**Gigyf1 GRB10-interacting GYF protein 1, Mus musculus [Q99MR1]**

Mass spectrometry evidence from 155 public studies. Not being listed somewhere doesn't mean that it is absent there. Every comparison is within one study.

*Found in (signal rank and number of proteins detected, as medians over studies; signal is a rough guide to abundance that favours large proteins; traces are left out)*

Hepa 1-6 cells; no. 1200 of 7800 (1 study)
lung adenocarcinoma cells; no. 1200 of 5500 (1 study)
naive CD4+ T cells; no. 1100 of 4200 (2 studies, 910 to 1200)
pelvis; no. 1600 of 6100 (1 study)
femur; no. 1600 of 6200 (1 study)
spermatocytes; no. 1800 of 7000 (1 study)
activated CD4+ T cells; no. 1500 of 4600 (2 studies, 720 to 2400)
forearm bone; no. 1900 of 6400 (1 study)
induced regulatory T cells; no. 1600 of 3800 (1 study)
MH22a cells; no. 2200 of 6300 (1 study)
mini-oocytes; no. 2200 of 6000 (1 study)
fetal liver HSPCs; no. 1700 of 3300 (1 study)
colon; no. 2800 of 9400 (2 studies, 1300 to 4400)
retina; no. 2600 of 7300 (3 studies, 1500 to 5000)
primary neurons; no. 3000 of 9200 (1 study)
calvaria; no. 2200 of 4600 (1 study)
glomeruli; no. 3200 of 9700 (1 study)
spermatogonia; no. 2700 of 5900 (2 studies, 2200 to 3200)
dentate gyrus; no. 2500 of 4700 (1 study)
olfactory bulb; no. 2200 of 3600 (1 study)
B cells; no. 3000 of 6800 (2 studies, 2800 to 3300)
E0771 cells; no. 2900 of 6000 (1 study)
striatum; no. 3300 of 7800 (3 studies, 2500 to 4000)
cortical neurons; no. 3600 of 8600 (1 study)
Hoxb8-derived neutrophils; no. 2500 of 3900 (1 study)
Th2 cells; no. 3400 of 7200 (2 studies, 3300 to 3600)
hippocampus; no. 3400 of 6900 (4 studies, 2100 to 3900)
hepatoma cells; no. 3800 of 8600 (1 study)
activated B cells; no. 3700 of 7800 (2 studies, 3600 to 3700)
ML-1 cells; no. 3500 of 7000 (1 study)
testis; no. 4100 of 9600 (2 studies, 3600 to 4600)
spleen; no. 3800 of 8400 (4 studies, 2600 to 5200)
thalamus; no. 4000 of 8800 (1 study)
embryonic stem cells; no. 3300 of 6100 (13 studies, middle half 3200 to 3900)
frontal cortex; no. 2800 of 4200 (1 study)
mast cells; no. 3500 of 6600 (1 study)
bone marrow inflammatory monocytes; no. 3600 of 6700 (1 study)
glomerulus; no. 3800 of 7400 (2 studies, 3500 to 4000)
spinal cord; no. 3700 of 6900 (1 study)
brain; no. 3700 of 6900 (12 studies, middle half 3400 to 4600)
activated splenocytes; no. 3200 of 5000 (1 study)
brown adipose tissue; no. 3200 of 4700 (1 study)
Hoxb8 progenitor cells; no. 3200 of 4800 (1 study)
mIMCD3 cells; no. 3500 of 5400 (1 study)
podocytes; no. 4100 of 7400 (1 study)
iKras PDAC cells; no. 3400 of 5100 (1 study)
cerebral cortex; no. 3900 of 6600 (7 studies, 2800 to 4400)
pancreatic islets; no. 4400 of 8500 (2 studies, 4000 to 4800)
lung; no. 3900 of 6600 (5 studies, 3500 to 6200)
CD4+ T cells; no. 4100 of 7200 (4 studies, 2900 to 5000)
ovary; no. 4300 of 7900 (1 study)
CD8+ T cells; no. 4000 of 6900 (4 studies, 3500 to 4900)
midbrain; no. 3500 of 5100 (1 study)
liver; no. 4000 of 6500 (12 studies, middle half 3600 to 5000)
kidney; no. 3800 of 5900 (3 studies, 3100 to 5600)
MutuDC cells; no. 4000 of 6400 (1 study)
immortalized bone marrow-derived macrophages; no. 3800 of 5600 (2 studies, 3300 to 4200)
embryonic fibroblasts; no. 4500 of 7700 (5 studies, 2900 to 5200)
hypothalamus; no. 4300 of 7100 (3 studies, 2800 to 4500)
NIH-3T3 cells; no. 3900 of 5800 (2 studies, 3100 to 4700)
lymph node T cells; no. 4300 of 7000 (1 study)
blood progenitor cells; no. 4700 of 8300 (1 study)
kidney glomerulus; no. 4900 of 8800 (1 study)
Neuro-2a cells; no. 4500 of 7200 (2 studies, 4100 to 4900)
prefrontal cortex; no. 4200 of 6400 (1 study)
bone marrow-derived macrophages; no. 4500 of 7200 (2 studies, 4300 to 4700)
embryo head; no. 4600 of 7400 (1 study)
C2C12 cells; no. 4600 of 7200 (1 study)
CGR8 cells; no. 4200 of 6000 (1 study)
pancreas; no. 4900 of 7900 (1 study)
dorsal root ganglion; no. 5500 of 8800 (2 studies, 4700 to 6300)
anterior presomitic mesoderm; no. 5200 of 7800 (1 study)
fibroblasts; no. 5400 of 7900 (1 study)
somites; no. 5300 of 7800 (1 study)
hippocampal neurons; no. 5600 of 8000 (1 study)
subcutaneous adipose tissue; no. 5900 of 8700 (1 study)
MIN6 cells; no. 5800 of 8300 (1 study)
visceral adipose tissue; no. 6000 of 8700 (1 study)

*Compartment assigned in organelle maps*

cytoplasm; liver

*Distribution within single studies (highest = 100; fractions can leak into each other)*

hippocampus 100, cerebral cortex 49

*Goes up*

rapamycin vs no rapamycin, both with anti-IgM + anti-CD40 + IL-4, in primary B cells from mouse lymph nodes, activated in culture: 2.2× (n=3)
wild-type C. rodentium-attached cells (6 dpi) vs uninfected, in EpCAM+ colonic epithelial cells sorted from distal colon of C57BL/6 mice: 1.4× (n=3)
Lonp1 siRNA knockdown (48 h) vs non-targeting siRNA, in immortalized mouse embryonic fibroblasts: 1.8× (n=3)
Clpp knockout plus Lonp1 knockdown vs control, in immortalized mouse embryonic fibroblasts: 1.6× (n=3)
Lonp1 siRNA knockdown vs non-targeting siRNA, both in Clpp knockout cells, in immortalized mouse embryonic fibroblasts: 1.6× (n=3)
high-fat diet-induced obesity vs chow-fed control, in inguinal white adipose tissue of adult male C57BL/6J mice: quantified only in high-fat diet (n=5)
24 h 2D culture of primary hepatocytes vs whole liver, in primary hepatocytes isolated from liver of adult male C57BL/6NTac mice and 2D-cultured vs liver of adult male C57BL/6NTac mice: 1.7× (n=8)
4 weeks vs 1 week of age, in spleen of C57BL/6J mice: 1.5× (n=10)

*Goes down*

TLR9 ligand added vs none, in wild-type B cells stimulated with anti-IgM and anti-CD40, in splenic CD23+ B cells from mice, purified and stimulated in vitro: 1.3× (n=4)
anti-IgM (40 h) vs naive, in B cells purified from lymph nodes of adult C57BL/6 mice: 1.6× (n=3)
anti-IgM + anti-CD40 (40 h) vs naive, in B cells purified from lymph nodes of adult C57BL/6 mice: 1.9× (n=3)
anti-IgM + anti-CD40 + IL-4 (40 h) vs naive, in B cells purified from lymph nodes of adult C57BL/6 mice: 1.9× (n=3)
FOXK1 overexpression vs empty vector, both activated with CD3/CD28 for 48 h, in primary CD4+ T cells from mice transduced with a Foxk1 vector vs primary CD4+ T cells from mice transduced with an empty vector: 1.7× (n=4)
CD3/CD28 activation for 24 h vs non-stimulated, empty vector, in primary CD4+ T cells from mice transduced with an empty vector: 1.6× (n=4)
CD3/CD28 activation for 48 h vs non-stimulated, empty vector, in primary CD4+ T cells from mice transduced with an empty vector: 1.5× (n=4)
72 h of epiblast-like cell induction vs untreated, in mouse embryonic stem cells (E14TG2a) differentiated towards epiblast-like cells: 2× (n=4)
96 h vs 0 h, in mouse embryonic stem cell-derived gastruloids: quantified only in 0 h (n=3)
IgE, IL-4 and IL-33 vs untreated, in cultured primary mouse mast cells: 2× (n=4)
tirapazamine-resistant subline (kept in 5 µM tirapazamine) vs parental line, in mouse MH22a hepatoma cells: 1.5× (n=3)
postnatal day 15 vs day 10, in oocytes isolated from mouse ovaries: 3.4× (n=6)
postnatal day 21 vs day 15, in oocytes isolated from mouse ovaries: quantified only in P15 (n=6)
Pkp2 conditional knockout vs control, in right ventricle of mice: 1.6× (n=5)
zygotene vs leptotene spermatocytes, in sorted male germ cells from mouse testis: 3× (n=3)
early diplotene vs late pachytene spermatocytes, in sorted male germ cells from mouse testis: 3.4× (n=3)

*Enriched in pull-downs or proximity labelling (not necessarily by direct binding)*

Homer1 turboID vs cytosolic turboID, in streptavidin pull-downs of biotinylated proteins from mouse cortical neurons: 2.4× (n=2)
Myc-BirA*-TRIM67 deltaRING pull-down vs Myc-BirA* alone, in streptavidin pull-downs of biotinylated proteins from cultured mouse embryonic cortical neurons: 2.7× (n=2)
BirA*-Roquin-1 pull-down vs BirA* alone, in streptavidin pull-downs of BirA*-fusion proximity labeling in mouse embryonic fibroblasts (MEFs): 190× (n=4)
PSD95 intrabody-TurboID vs control TurboID, wild-type mice, 1 month, in biotinylated proteins captured from hippocampal CA1 pyramidal neurons of mice: 2.4× (n=4)
PSD95 intrabody-TurboID vs control TurboID, AppNL-G-F mice, 6 months, in biotinylated proteins captured from hippocampal CA1 pyramidal neurons of mice: 2.5× (n=4)
Homer1 intrabody-TurboID vs control TurboID, in biotinylated proteins captured from hippocampal CA1 pyramidal neurons of mice: 11× (n=4)
TurboID-TTP pull-down vs TurboID alone, both after LPS for 4 h, in streptavidin pull-downs of biotinylated proteins from mouse RAW264.7 macrophage cells expressing TurboID: 1300× (n=3)
TurboID-TTP pull-down vs TurboID alone, both after epoxomicin for 4 h, in streptavidin pull-downs of biotinylated proteins from mouse RAW264.7 macrophage cells expressing TurboID: 200× (n=3)
PSD-targeted TurboID vs no TurboID, in streptavidin pull-downs from somatosensory cortex of Tlx3-Cre mice (layer 5 IT neurons): quantified only in Tlx3 PSD (n=2)
PSD-targeted TurboID vs no TurboID, in streptavidin pull-downs from somatosensory cortex of Sim1-Cre mice (layer 5 PT neurons): quantified only in Sim1 PSD (n=2)

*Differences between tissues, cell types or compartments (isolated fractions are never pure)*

kidney vs brain, in Mus musculus: 1.7× lower (n=2)
liver vs brain, in Mus musculus: 1.6× lower (n=2)

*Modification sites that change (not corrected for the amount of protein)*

S137 phosphorylation (Q99MR1): dexamethasone vs untreated, both unstimulated, in mouse 3T3-L1 adipocytes differentiated in culture: 1.6× higher (n=4)
S137 phosphorylation (Q99MR1): ruxolitinib and EPO vs EPO alone, wild-type JAK2, in mouse Ba/F3 pro-B cells expressing JAK2: quantified only in WT EPO (n=4)
S137 phosphorylation (Q99MR1): quizartinib (24 h) vs untreated, in mouse Ba/F3 cells expressing FLT3-ITD with the insertion in the juxtamembrane domain: 1.9× higher (n=4)
S157 phosphorylation (Q99MR1): 32 °C vs 37 °C, both in 350 mOsm/l medium, in quiescent primary lung fibroblasts from mice, grown to confluence in culture: 1.9× lower (n=2)
S21 phosphorylation (Q99MR1): insulin (100 nM, 10 min) vs no insulin, in control cells, in mouse 3T3-L1 adipocytes differentiated in culture: 6× higher (n=6)
S235 phosphorylation (Q99MR1): 4OHT induction of cRAF-ErT2 (2 h) vs non-induced, both with DMSO, in Erk1-knockout, Erk2-null mouse embryonic stem cells expressing analogue-sensitive Erk2 Q103A and inducible cRAF-ErT2: 4.3× higher (n=3)
S235 phosphorylation (Q99MR1): 1-NM-PP1 vs DMSO pretreatment, both with 4OHT induction, in Erk1-knockout, Erk2-null mouse embryonic stem cells expressing analogue-sensitive Erk2 Q103A and inducible cRAF-ErT2: 2.1× lower (n=3)
S24 phosphorylation (Q99MR1): insulin stimulation vs no insulin, both untreated, in 3T3-L1 adipocytes differentiated in culture from fibroblasts: 3.2× higher (n=4)
S24 phosphorylation (Q99MR1): insulin (100 nM, 10 min) vs no insulin, in control cells, in mouse 3T3-L1 adipocytes differentiated in culture: 5.5× higher (n=6)
S24 phosphorylation (Q99MR1): insulin (100 nM, 10 min) vs no insulin, in TNF-treated cells, in mouse 3T3-L1 adipocytes differentiated in culture: 4.6× higher (n=4)
S24 phosphorylation (Q99MR1): insulin (100 nM, 10 min) vs no insulin, in antimycin A-treated cells, in mouse 3T3-L1 adipocytes differentiated in culture: 7.2× higher (n=4)
S24 phosphorylation (Q99MR1): chronic insulin vs untreated, both insulin-stimulated, in mouse 3T3-L1 adipocytes differentiated in culture: 3.2× lower (n=4)
S24 phosphorylation (Q99MR1): EPO vs untreated, wild-type JAK2, in mouse Ba/F3 pro-B cells expressing JAK2: 2.8× higher (n=4)
S24 phosphorylation (Q99MR1): ruxolitinib and EPO vs EPO alone, wild-type JAK2, in mouse Ba/F3 pro-B cells expressing JAK2: 2.7× lower (n=4)
S24 phosphorylation (Q99MR1): 4OHT induction of cRAF-ErT2 (2 h) vs non-induced, both with DMSO, in Erk1-knockout, Erk2-null mouse embryonic stem cells expressing analogue-sensitive Erk2 Q103A and inducible cRAF-ErT2: 1.5× higher (n=3)
S24 phosphorylation (Q99MR1): 32 °C vs 37 °C, both in 350 mOsm/l medium, in quiescent primary lung fibroblasts from mice, grown to confluence in culture: 1.3× lower (n=2)
S24 phosphorylation (Q99MR1): Fgfr2 lacking exon 18 overexpression vs GFP, in mouse NMuMG mammary epithelial cells stably expressing the indicated construct: 1.7× higher (n=4)
S28 phosphorylation (Q99MR1): BCNU and auranofin (2 h) vs untreated, both stimulated with insulin, in 3T3-L1 adipocytes differentiated in culture from fibroblasts: 1.9× higher (n=4)
S28 phosphorylation (Q99MR1): insulin stimulation vs no insulin, both untreated, in 3T3-L1 adipocytes differentiated in culture from fibroblasts: 3.2× higher (n=4)
S28 phosphorylation (Q99MR1): insulin (100 nM, 10 min) vs no insulin, in control cells, in mouse 3T3-L1 adipocytes differentiated in culture: 7.5× higher (n=6)
S28 phosphorylation (Q99MR1): insulin (100 nM, 10 min) vs no insulin, in TNF-treated cells, in mouse 3T3-L1 adipocytes differentiated in culture: 4.6× higher (n=4)
S28 phosphorylation (Q99MR1): insulin (100 nM, 10 min) vs no insulin, in MPQ-treated cells, in mouse 3T3-L1 adipocytes differentiated in culture: 10× higher (n=4)
S28 phosphorylation (Q99MR1): chronic insulin vs untreated, both insulin-stimulated, in mouse 3T3-L1 adipocytes differentiated in culture: 3.1× lower (n=4)
S28 phosphorylation (Q99MR1): antimycin A vs untreated, both insulin-stimulated, in mouse 3T3-L1 adipocytes differentiated in culture: 1.6× lower (n=4)
S28 phosphorylation (Q99MR1): EPO vs untreated, wild-type JAK2, in mouse Ba/F3 pro-B cells expressing JAK2: 3.1× higher (n=4)
S28 phosphorylation (Q99MR1): ruxolitinib and EPO vs EPO alone, wild-type JAK2, in mouse Ba/F3 pro-B cells expressing JAK2: 3× lower (n=4)
S28 phosphorylation (Q99MR1): 4OHT induction of cRAF-ErT2 (2 h) vs non-induced, both with DMSO, in Erk1-knockout, Erk2-null mouse embryonic stem cells expressing analogue-sensitive Erk2 Q103A and inducible cRAF-ErT2: 1.6× higher (n=3)
S28 phosphorylation (Q99MR1): 1-NM-PP1 vs DMSO pretreatment, both with 4OHT induction, in Erk1-knockout, Erk2-null mouse embryonic stem cells expressing analogue-sensitive Erk2 Q103A and inducible cRAF-ErT2: 1.4× lower (n=3)
S343 phosphorylation (Q99MR1): pilocarpine-induced status epilepticus vs mock treatment, both 4 h after, diazepam given to both, in hippocampus of adult male C57BL/6N mice: 1.4× higher (n=4)
S408 phosphorylation (Q99MR1): high KCl (56 mM, 5 min) vs low KCl (5.6 mM, 5 min), in cultured hippocampal neurons from mouse embryos (DIV21): 1.7× lower (n=4)
S413 phosphorylation (Q99MR1): 72 h of epiblast-like cell induction vs untreated, in mouse embryonic stem cells (E14TG2a) differentiated towards epiblast-like cells: 2.1× lower (n=4)
S863 phosphorylation (Q99MR1): dexamethasone vs untreated, both insulin-stimulated, in mouse 3T3-L1 adipocytes differentiated in culture: 2.7× higher (n=4)
S863 phosphorylation (Q99MR1): antimycin A vs untreated, both insulin-stimulated, in mouse 3T3-L1 adipocytes differentiated in culture: 2.1× higher (n=4)
S863 phosphorylation (Q99MR1): dexamethasone vs untreated, both unstimulated, in mouse 3T3-L1 adipocytes differentiated in culture: 3.7× higher (n=4)
S863 phosphorylation (Q99MR1): antimycin A vs untreated, both unstimulated, in mouse 3T3-L1 adipocytes differentiated in culture: 2.6× higher (n=4)
S864 phosphorylation (Q99MR1): dexamethasone vs untreated, both insulin-stimulated, in mouse 3T3-L1 adipocytes differentiated in culture: 2.2× higher (n=4)
S864 phosphorylation (Q99MR1): JAK2 V617F vs wild-type JAK2, both untreated, in mouse Ba/F3 pro-B cells expressing JAK2: quantified only in V617F untreated (n=4)